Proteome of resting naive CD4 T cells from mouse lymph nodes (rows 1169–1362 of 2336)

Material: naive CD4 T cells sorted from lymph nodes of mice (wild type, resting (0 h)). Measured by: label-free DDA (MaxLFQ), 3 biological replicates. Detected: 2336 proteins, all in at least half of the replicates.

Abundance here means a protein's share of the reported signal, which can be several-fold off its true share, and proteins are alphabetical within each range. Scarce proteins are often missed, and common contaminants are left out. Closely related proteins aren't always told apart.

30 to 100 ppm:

Acot13
Arhgap15
Brd4
Cops2
Cops3
Cstf3
Drap1
Echs1
Eefsec
Emd
Esyt2
Gcn1
Gnb1
Grhpr
Hadh
Iqgap2
Larp7
Letm1
Lnpep
Mrpl12
Ndufa13
Ndufb5
Nit2
Nup133
Pdk1
Pfkl
Pgls
Ppp1r12a
Ppp3cb
Prp4k
Psmd8
Rab35
Rasgrp2
Rpa2
Rtf1
RTRAF
Sec31a
Sh2d1a
Sugt1
Surf4
Surf6
Tcf7
Tomm40
Trnt1
Txnrd1
Wdr82
Znf22

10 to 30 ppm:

Acad9
Acot2
Acot7
Ada
Adprs
Adrm1
Akap8
Aldh18a1
Aldh2
Ap1m1
Apmap
Arpc5l
Atad3a
Atxn10
Bacc1
Bcas2
Capn2
Cbl
Cd209b
Cirbp
Cmpk2
Cnot1
Cnpy2
Cope
Csnk2a1
Csnk2b
Ctnnbl1
Ctps2
Cul5
Cwc15
Ddt
Ddx42
Ddx47
Dnajb11
Dpf2
Dynll1
Eci1
Eef1e1
Efcab3
Eif4a2
Erp44
Etfdh
Faah
Fip1l1
Flii
Fyb1
Gimap8
Glrx3
Gltp
Gnai3
Gpd2
Gps1
Grk2
Gtf2i
Hspa14
Iars1
Ifi35
Ik
Impdh1
Ipo7
Isoc2a
Kdm1a
Kif2a
Lman2
Lonp1
Lsm6
Map2k1
Mapk14
Mob4
Morf4l1
Mrto4
Mtch2
Naa15
Nampt
Nccrp1
Ndufb3
Ndufb4
Ndufs4
Nmt1
Nudt3
Nudt5
Nup214
Nup62
Ociad1
Ogfr
Ogt
Oxsr1
Pes1
Pgrmc2
Pip4k2b
Pitrm1
Polr2c
Por
Ppm1b
Ppp1cc
Ppp2r5a
Ppp6r1
Prkca
Prpf3
Prpsap2
Prrc2c
Pspc1
Psph
Ptk2b
Pum2
Pym1
Qars1
Rap1gds1
Rbbp7
Rcsd1
Rexo2
Rnf114
Rnps1
Sec61b
Septin10
Septin11
Septin2
Sh3gl1
Smarcb1
Smarcc1
Smarce1
Snrpb2
Snrpe
Sod2
Srp54
Stim1
Stk17b
Stoml2
Tbc1d15
Tecpr1
Thop1
Tial1
Timm44
Timm50
Tmed5
Tmem109
Tmx1
Tmx3
Tsr1
Tuba1a/Tuba3a
Ube2d2/Ube2d3/Ube2d1/…
Ubl5
Ubqln2
Unc13d
Uso1
Vbp1
Xpnpep1